**Sus scrofa pre-mRNA processing factor 6 (PRPF6) [A0A286ZT56]**

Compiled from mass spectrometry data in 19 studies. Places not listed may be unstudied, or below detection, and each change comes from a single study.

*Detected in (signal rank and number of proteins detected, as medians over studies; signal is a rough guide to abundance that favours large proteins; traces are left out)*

granulosa cells: #390 of 3700 (2 studies, 150 to 620)
endometrium: #1100 of 5100 (1 study)
anterior pituitary cells: #1300 of 6400 (1 study)
pancreatic ductal organoids: #1500 of 8300 (1 study)
proximal colon: #1300 of 3500 (1 study)
pancreas: #2200 of 6500 (2 studies, 1900 to 2500)
ileum: #1600 of 3300 (1 study)
lung: #2200 of 6100 (1 study)
jejunum: #1800 of 3500 (1 study)
IPEC-J2 cells: #1400 of 2000 (1 study)
peripheral blood mononuclear cells: #1700 of 2800 (1 study)
lung: #2200 of 4600 (1 study)
right atrium: #2300 of 5200 (1 study)
airway leukocytes: #1600 of 2400 (1 study)
left ventricle: #2300 of 5000 (1 study)
kidney: #2000 of 3300 (1 study)
left atrium: #2500 of 5200 (1 study)
stomach pylorus: #2000 of 3000 (1 study)
right ventricle: #2600 of 5000 (1 study)
liver: #2800 of 5600 (1 study)
longissimus dorsi muscle: #2700 of 5100 (1 study)
lung lower lobe: #2200 of 3200 (1 study)
pituitary gland: #3300 of 6400 (1 study)

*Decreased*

6 months vs 0 months old, large-body Lijiang pigs — longissimus dorsi muscle of large-body Lijiang pigs — 1.9x (n=3)
6 months vs 0 months old, small-body Lijiang pigs — longissimus dorsi muscle of small-body Lijiang pigs — 1.6x (n=3)